Putative endonuclease (yajD) in Pseudomonas putida [Q88E82]

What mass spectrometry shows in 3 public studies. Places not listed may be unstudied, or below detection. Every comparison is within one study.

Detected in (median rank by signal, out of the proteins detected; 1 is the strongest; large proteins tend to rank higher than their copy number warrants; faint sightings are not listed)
• cultured cells; #1300 of 2600 (2 studies, 1100 to 1500)

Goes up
• 30 mM NaF vs no NaF in PP_3125 deletion, in Pseudomonas putida KT2440 cells in early exponential growth: 2.3-fold (n=3)

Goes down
• 0.5 uM PQQ vs DMSO, start-phase culture, in Pseudomonas putida KT2440 cells: 2.6-fold (n=4)